Putative xanthine dehydrogenase molybdenum-binding subunit XdhA (xdhA), Escherichia coli [Q46799]

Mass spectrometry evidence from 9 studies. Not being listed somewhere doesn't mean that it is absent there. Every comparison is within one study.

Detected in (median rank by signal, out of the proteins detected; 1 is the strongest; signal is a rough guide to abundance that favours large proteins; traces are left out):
• cultured cells; #1200 of 2100 (6 studies, 660 to 1900)

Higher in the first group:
• human serum vs RPMI medium, 2 h — Escherichia coli clinical strain MS14387 cells — 1.8-fold (n=6)

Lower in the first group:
• periplasmic hGH production (Hbp signal peptide) vs empty vector — Escherichia coli W3110 Δrha cells carrying a rhamnose-inducible expression vector, grown in LB — quantified only in empty vector (n=3)
• periplasmic hGH production (OmpA signal peptide) vs empty vector — Escherichia coli W3110 Δrha cells carrying a rhamnose-inducible expression vector, grown in LB — quantified only in empty vector (n=3)
• nitroxoline-resistant mutant M1 vs wild type — Escherichia coli ATCC 25922 grown to early stationary phase in Mueller-Hinton broth — 1.6-fold (n=4)
• nitroxoline-resistant mutant M7 vs wild type — Escherichia coli ATCC 25922 grown to early stationary phase in Mueller-Hinton broth — 1.5-fold (n=4)
• nitroxoline-resistant mutant M10 vs wild type — Escherichia coli ATCC 25922 grown to early stationary phase in Mueller-Hinton broth — 1.5-fold (n=4)
• tolC ybjP double deletion vs wild type, stationary phase — Escherichia coli BW25113 cells grown in Mueller Hinton broth, stationary phase — 5.2-fold (n=3)
• tsp deletion vs wild type — Escherichia coli K-12 MG1655 cells in late stationary phase LB culture — 1.8-fold (n=3)

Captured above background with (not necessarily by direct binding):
• probe A-PM-P2 50 µM vs DMSO — probe-labelled Escherichia coli K-12 cells, avidin pull-down — 2-fold (n=4)